== Acidic (Leucine-rich) nuclear phosphoprotein 32 family, member B (anp32a) in Xenopus tropicalis [Q28CW9] ==

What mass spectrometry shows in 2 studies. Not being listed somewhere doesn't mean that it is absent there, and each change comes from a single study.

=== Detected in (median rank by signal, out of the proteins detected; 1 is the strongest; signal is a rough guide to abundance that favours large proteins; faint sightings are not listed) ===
stratum corneum: no. 48 of 290 (1 study)
toe tip: no. 640 of 2300 (1 study)
back skin: no. 710 of 2100 (1 study)
toe tip with claw: no. 760 of 2100 (1 study)